Ube2e1, Ubiquitin-conjugating enzyme E2E 1, Rattus norvegicus

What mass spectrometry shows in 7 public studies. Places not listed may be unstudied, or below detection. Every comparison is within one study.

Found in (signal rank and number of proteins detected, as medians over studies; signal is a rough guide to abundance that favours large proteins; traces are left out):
- frontal cortex | #2400 of 5800 (2 studies, 960 to 3800)
- R28 cells | #2500 of 4200 (1 study)
- astrocytes | #2400 of 3700 (1 study)
- PC12 cells | #2400 of 3600 (1 study)
- NR8383 cells | #3100 of 6000 (1 study)
- INS-1 cells | #3300 of 5000 (1 study)